**F37H8.5 (GILT-like protein F37H8.5) in Caenorhabditis elegans**

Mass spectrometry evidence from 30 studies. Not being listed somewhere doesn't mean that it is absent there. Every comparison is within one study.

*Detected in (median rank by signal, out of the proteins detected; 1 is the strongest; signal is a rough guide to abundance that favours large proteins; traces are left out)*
dauer larva	rank 440 of 3100 (1 study)
whole body	rank 600 of 4900 (10 studies, middle half 510 to 720)
whole organism	rank 670 of 3800 (5 studies, 580 to 1000)
L4 larva	rank 690 of 3800 (2 studies, 630 to 750)
whole animal	rank 770 of 4700 (4 studies, 700 to 1700)
germline	rank 310 of 720 (1 study)
embryo	rank 650 of 1900 (1 study)
intestine	rank 750 of 2100 (1 study)
larva	rank 960 of 3300 (1 study)
young adult	rank 1200 of 5200 (2 studies, 890 to 1500)
adult worm	rank 870 of 2100 (1 study)
gonad	rank 1200 of 2500 (1 study)
whole worm	rank 960 of 1400 (1 study)

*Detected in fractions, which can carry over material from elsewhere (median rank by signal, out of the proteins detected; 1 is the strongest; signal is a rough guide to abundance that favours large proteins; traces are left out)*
L4 larva, mitochondria	rank 250 of 5900 (1 study)
whole animal, polysomes	rank 520 of 2900 (1 study)
whole-animal lysate, soluble fraction	rank 690 of 4000 (1 study)

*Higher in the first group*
adult day 10 vs adult day 1, in single whole adult Caenorhabditis elegans worms: 8.4-fold (n=10)
adult day 5 vs adult day 1, in single whole adult Caenorhabditis elegans worms: 6.1-fold (n=11)
day 6 vs day 0, wild type, in insoluble protein aggregates from Caenorhabditis elegans: 1.8-fold (n=3)
day 5 vs day 1 of adulthood, wild type, in whole adult C. elegans worms: 3-fold (n=4)
day 15 vs day 1 of adulthood, wild type, in whole adult C. elegans worms: 2.2-fold (n=4)
adult day 12 vs adult day 2, both control RNAi, in whole adult Caenorhabditis elegans worms fed E. coli HT115: 2.7-fold (n=5)

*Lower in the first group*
L3 larvae (exiting dauer) vs dauer larvae, in whole daf-2(e1370) mutant Caenorhabditis elegans larvae: 3.3-fold (n=3)
200 µg/mL silica nanoparticles vs water mock control, in whole 4-day-old adult Caenorhabditis elegans EG1285 unc-47p::GFP GABAergic reporter worms: 2.4-fold (n=6)

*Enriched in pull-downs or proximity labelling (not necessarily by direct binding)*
Hsp16.2 pull-down vs pre-immune serum control, at 37 °C, in antiserum co-immunoprecipitations from lysate of mixed-stage Caenorhabditis elegans worms: quantified only in Hsp16.2 37 °C (n=3)

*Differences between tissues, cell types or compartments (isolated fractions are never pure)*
gonad vs intestine, single-worm tissue, in Caenorhabditis elegans: 2.5-fold lower (n=6)
gonad vs intestine, tissue pooled from five worms, in Caenorhabditis elegans: 2.5-fold lower (n=4)
gonad vs intestine, in Caenorhabditis elegans: 4.7-fold lower (n=3)